# Fibrinopeptide A (3-16)

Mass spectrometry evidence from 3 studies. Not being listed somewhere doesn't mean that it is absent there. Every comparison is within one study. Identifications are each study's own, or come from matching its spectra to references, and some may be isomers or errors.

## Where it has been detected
- blood plasma (Homo sapiens)  2 studies
- blood serum (Homo sapiens)  1 study
- blood serum (Homo sapiens with Plasmodium falciparum)  1 study

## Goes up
- serum of children; Plasmodium falciparum malaria vs before infection: 3.3-fold (n=99)